Schizosaccharomyces pombe clp1 (mRNA cleavage and polyadenylation factor clp1) [Q10299]

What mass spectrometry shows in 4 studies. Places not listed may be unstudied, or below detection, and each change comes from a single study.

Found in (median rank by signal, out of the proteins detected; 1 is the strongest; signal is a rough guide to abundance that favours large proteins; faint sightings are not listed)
cultured cells	no. 1500 of 3000 (2 studies, 1200 to 1900)

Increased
fission yeast p41-nmt1:slp1 cells grown in EMM; thiamine (4 h, slp1 repression) vs 0 h: 8.4x (n=4)
fission yeast p41-nmt1:slp1 cells grown in EMM; thiamine (6 h, slp1 repression) vs 0 h: 1.7x (n=4)
Schizosaccharomyces pombe whole-cell lysates; phosphate-free medium for 24 h vs before starvation: 1.5x